**NAGK – N-acetyl-D-glucosamine kinase, Felis catus [M3WZW7]**

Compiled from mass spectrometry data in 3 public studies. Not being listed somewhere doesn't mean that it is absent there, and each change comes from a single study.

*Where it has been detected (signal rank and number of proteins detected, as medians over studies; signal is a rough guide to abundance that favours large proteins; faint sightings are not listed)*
- adipose tissue  rank 46 of 350 (1 study)
- connective tissue  rank 290 of 1800 (1 study)
- skeletal muscle  rank 1100 of 2100 (1 study)
- renal medulla  rank 1600 of 2400 (1 study)
- renal cortex  rank 1800 of 2600 (1 study)
- oocytes  rank 2000 of 3200 (1 study)